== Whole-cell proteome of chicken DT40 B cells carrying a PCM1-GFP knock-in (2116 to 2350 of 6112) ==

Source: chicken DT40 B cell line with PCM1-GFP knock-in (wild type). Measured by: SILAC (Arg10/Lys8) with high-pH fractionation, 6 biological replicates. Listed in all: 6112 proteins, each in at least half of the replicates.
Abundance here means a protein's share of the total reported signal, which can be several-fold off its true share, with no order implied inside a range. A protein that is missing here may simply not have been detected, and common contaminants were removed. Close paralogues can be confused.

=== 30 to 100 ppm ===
A0A1D5NU88 (RNA helicase); A0A1D5NVE0 (Isoform of A0A1D5PBC0, Uncharacterized protein); A0A1D5NY19 (Uncharacterized protein); A0A1D5P2U1 (Uncharacterized protein); A0A1D5PD61 (Uncharacterized protein); A0A1D5PF01 (Uncharacterized protein); A0A1D5PFF2 (Uncharacterized protein); A0A1D5PKH3 (Uncharacterized protein); A0A1D5PRI0 (WIZ zinc finger); A0A1D5PRM9 (Uncharacterized protein); A0A1D5PRQ2 (Uncharacterized protein); A0A1L1RM61 (Uncharacterized protein); A0A1L1RSC6 (Isoform of A0A1L1RLF5, Uncharacterized protein); A0A1L1RWV5 (Isoform of E1BQ59, Uncharacterized protein); AARSD1 (Uncharacterized protein); ABCB7 (Uncharacterized protein); ACBD3 (Uncharacterized protein); ACOT13 (Uncharacterized protein); ADSSL1 (Adenylosuccinate synthetase isozyme 1); AGFG1 (Isoform of A0A1D5P882, Uncharacterized protein); AGK (Uncharacterized protein); Aiolos (Lymphoid transcription factor); AK4 (Adenylate kinase 4, mitochondrial); AKAP8L (Uncharacterized protein); ANAPC5 (Anaphase-promoting complex subunit 5); ANKRD17 (Isoform of A0A1D5PWZ8, Uncharacterized protein); APEH (Isoform of A0A1D5PTU5, Uncharacterized protein); ASAP1 (Uncharacterized protein); ASPH (Uncharacterized protein); ATP6V0D1 (Uncharacterized protein).
ATP6V1E1 (Isoform of Q5ZKJ9, Uncharacterized protein); BCL7A (Uncharacterized protein); BSG (Basigin); BTF3 (Transcription factor BTF3); C14orf2 (Uncharacterized protein); CAMK2G (Isoform of A0A1D5PDX2, Uncharacterized protein); CAMLG (Calcium signal-modulating cyclophilin ligand); CASC3 (Isoform of A0A1D5PH06, Uncharacterized protein); CASP3 (Caspase-3); CBFB (Uncharacterized protein); CBL (Uncharacterized protein); CCDC51 (Uncharacterized protein); CDC123 (Cell division cycle protein 123 homolog); CDCA3 (Uncharacterized protein); CDK9 (Cyclin-dependent kinase 9); CFDP1 (Craniofacial development protein 1); CNOT10 (CCR4-NOT transcription complex subunit 10); COG1 (Uncharacterized protein); COG3 (Uncharacterized protein); COQ6 (Isoform of F1NBR7, Ubiquinone biosynthesis monooxygenase COQ6, mitochondrial); COX7A2L (Uncharacterized protein); CPOX (Uncharacterized protein); CSRP1 (Cysteine and glycine-rich protein 1); CTCF (Transcriptional repressor CTCF); CUL2 (Uncharacterized protein); CWC27 (Uncharacterized protein); CYLD (Uncharacterized protein); CYRIA (CYFIP-related Rac1 interactor A); DGCR14 (Uncharacterized protein); DHX36 (Uncharacterized protein).
DNAJA1 (Uncharacterized protein); E1BYY8 (Uncharacterized protein); E1BZ62 (Uncharacterized protein); E1C4G6 (Uncharacterized protein); EDC3 (Enhancer of mRNA-decapping protein 3); ELP2 (Uncharacterized protein); EPHX1L (Epoxide hydrolase 1); ERCC4 (Uncharacterized protein); ERCC6L (Uncharacterized protein); ERI3 (Uncharacterized protein); ERLEC1 (Uncharacterized protein); EXOSC3 (Uncharacterized protein); F1NBS9 (Uncharacterized protein); F1NCU5 (Uncharacterized protein); F1NLI4 (Uncharacterized protein); F1NLI6 (Uncharacterized protein); F1NQ96 (Uncharacterized protein); F1NYU4 (Uncharacterized protein); FAF2 (Isoform of F1NUY5, Uncharacterized protein); FAM162A (Family with sequence similarity 162 member A); FAM234A (Uncharacterized protein); FAM96B (Cytosolic iron-sulfur assembly component 2B); FAM98B (Uncharacterized protein); GEMIN2 (Uncharacterized protein); GID8 (Glucose-induced degradation protein 8 homolog); GNAI1 (Guanine nucleotide-binding protein G(i) subunit alpha-1); GNG7 (Guanine nucleotide-binding protein subunit gamma); GNL2 (Uncharacterized protein); GOLGA4 (Isoform of A0A1D5NWZ3, Uncharacterized protein); GPM6B (Isoform of A0A1D5P175, Proteolipid GPM6B).
GSTK1 (Uncharacterized protein); GTF2E1 (Uncharacterized protein); GTPBP10 (Uncharacterized protein); GUK1 (Isoform of E1C038, Uncharacterized protein); HERC4 (Isoform of A0A1D5PJF8, Uncharacterized protein); HMMR (Uncharacterized protein); HOOK3 (Uncharacterized protein); INTS4 (Uncharacterized protein); KDM1A (Uncharacterized protein); KIAA1715 (Endoplasmic reticulum junction formation protein lunapark); KIF2A (Kinesin-like protein KIF2A); KIF2C (Kinesin-like protein); KPNA6 (Importin subunit alpha); LAMC1 (Uncharacterized protein); LGMN (Isoform of E1C958, Uncharacterized protein); LLPH (Protein LLP homolog); LOC415664 (Uncharacterized protein); LOC420374 (Uncharacterized protein); LRRC8D (Uncharacterized protein); LYN (Tyrosine-protein kinase); MAPRE2 (Microtubule-associated protein RP/EB family member 2); MAT2B (Uncharacterized protein); MCM3AP (Uncharacterized protein); MEMO1 (Uncharacterized protein); MFF (Uncharacterized protein); MIB2 (E3 ubiquitin-protein ligase MIB2); MINA (Uncharacterized protein); MIOS (Meiosis regulator for oocyte development); MRPL28 (Uncharacterized protein); MRPS33 (Uncharacterized protein).
MTOR (Isoform of A0A1D5P858, Uncharacterized protein); MYH1B (Myosin-1B); NADK2 (NAD kinase 2, mitochondrial); NAPG (Uncharacterized protein); NCOA6 (Isoform of E1BUS5, Uncharacterized protein); NCSTN (Uncharacterized protein); NDUFAF4 (Isoform of E1C7K8, Uncharacterized protein); NDUFB7 (Uncharacterized protein); NDUFV3 (Uncharacterized protein); NEDD4L (Uncharacterized protein); NEDD8 (Isoform of A0A1D5PPM1, Uncharacterized protein); NELFCD (Uncharacterized protein); NENF (Uncharacterized protein); NFATC3 (Isoform of A0A1D5P8S9, Uncharacterized protein); NMD3 (Uncharacterized protein); NME3 (Nucleoside diphosphate kinase); NTPCR (Nucleoside-triphosphatase); NUDCD2 (Uncharacterized protein); NUP43 (Uncharacterized protein); NUP58 (Uncharacterized protein); ODR4 (Protein odr-4 homolog); OTUD6B (Deubiquitinase OTUD6B); PCIF1 (Uncharacterized protein); PELO (Protein pelota homolog); PEX5 (Peroxisomal targeting signal 1 receptor); PFKL (ATP-dependent 6-phosphofructokinase); PGM3 (Uncharacterized protein); PI4KBL (Isoform of H9L3I7, Uncharacterized protein); PIGS (Uncharacterized protein); PLS3 (Uncharacterized protein).
PNO1 (RNA-binding protein PNO1); POLD2 (Uncharacterized protein); POLR1B (DNA-directed RNA polymerase subunit beta); POLR1E (Uncharacterized protein); POLR2J (Uncharacterized protein); POLR3E (Uncharacterized protein); PPP3CA (Serine/threonine-protein phosphatase); PSME4 (Uncharacterized protein); PTGR1 (Uncharacterized protein); PTGR2 (Uncharacterized protein); Rab27a (small monomeric GTPase); RAB3GAP1 (Uncharacterized protein); RAB5C (Ras-related protein Rab-5C); RAB8A (Ras-related protein Rab-8A); RAB9A (Uncharacterized protein); RAD18 (Isoform of F1NVL6, Uncharacterized protein); RASA2 (Uncharacterized protein); REL (Proto-oncogene c-Rel); RIOK1 (Serine/threonine-protein kinase RIO1); RIPK1 (Isoform of E1C526, Uncharacterized protein); RNF113A (Zinc finger protein 183); RNMTL1 (Uncharacterized protein); RPL39 (Large ribosomal subunit protein eL39); RPP38 (Uncharacterized protein); RTEL1 (Isoform of A0A1D5NYZ7, Regulator of telomere elongation helicase 1); SAP130 (Histone deacetylase complex subunit SAP130); SCAPER (Uncharacterized protein); SCRN3 (Isoform of A0A1D5NU37, Uncharacterized protein); SEC13 (Uncharacterized protein); SELENOT (Thioredoxin reductase-like selenoprotein T).
SETD3 (Actin-histidine N-methyltransferase); SFXN2 (Sideroflexin); SH3BGRL3 (Isoform of A0A1D5PXA6, SH3 domain-binding glutamic acid-rich-like protein); SH3KBP1 (Uncharacterized protein); SHC1 (Uncharacterized protein); SLC38A1 (Uncharacterized protein); SLC7A5 (Isoform of A0A142EGP7, Uncharacterized protein); SLU7 (Pre-mRNA-splicing factor SLU7); SMARCAD1 (Uncharacterized protein); SMARCD1 (Isoform of A0A1D5PSH3, Uncharacterized protein); SMCHD1 (Uncharacterized protein); SNRNP27 (U4/U6.U5 small nuclear ribonucleoprotein 27 kDa protein); SQLE (Uncharacterized protein); SRSF10 (Isoform of Q5ZMR4, Uncharacterized protein); SS18 (Isoform of A0A1D5PFT4, Uncharacterized protein); SSH2 (Isoform of F1P3I1, Uncharacterized protein); STX8 (Isoform of A0A1D5NTN4, Uncharacterized protein); SUB1 (Activated RNA polymerase II transcriptional coactivator p15); SYNRG (Isoform of A0A1D5PJ11, Uncharacterized protein); TAPP2 (Tandem PH domain-containing protein-2); TCF20 (Isoform of E1BXI6, Uncharacterized protein); TDRD3 (Tudor domain-containing protein 3); TMEM43 (Uncharacterized protein); TNPO2 (Uncharacterized protein); TOM1L2 (Uncharacterized protein); TOP3B (DNA topoisomerase); TRA2A (Uncharacterized protein); TRAPPC8 (Isoform of A0A1D5PD88, Uncharacterized protein); TRIM39.2 (Tripartite motif protein 39); TSNARE1 (Uncharacterized protein).
TSSC4 (Uncharacterized protein); TTC27 (Tetratricopeptide repeat protein 27); TUBGCP3 (Gamma-tubulin complex component); TXNDC9 (Uncharacterized protein); UBL4A (Uncharacterized protein); UFC1 (Ubiquitin-fold modifier-conjugating enzyme 1); UNK (Uncharacterized protein); UPF2 (Isoform of A0A1D5P1W3, Uncharacterized protein); UQCR10 (Uncharacterized protein); UQCRQ (Isoform of R4GHD2, Uncharacterized protein); URB2 (Uncharacterized protein); URI1 (Uncharacterized protein); UROD (Isoform of A0A1D5PX58, Uncharacterized protein); VPS11 (Isoform of A0A1D5PQT0, Uncharacterized protein); VPS13A (Isoform of A0A1D5PJI9, Uncharacterized protein); VPS33B (Isoform of A0A1L1RZN9, Uncharacterized protein); VPS4A (Isoform of A0A1D5PTT7, Uncharacterized protein); VPS51 (Vacuolar protein sorting-associated protein 51 homolog); WAC (Uncharacterized protein); WBP4 (WW domain-binding protein 4); WBSCR22 (18S rRNA (guanine-N(7))-methyltransferase); WDR18 (Isoform of A0A1D5PKG4, Uncharacterized protein); WDR37 (Uncharacterized protein); ZADH2 (Uncharacterized protein); ZC3H13 (Uncharacterized protein).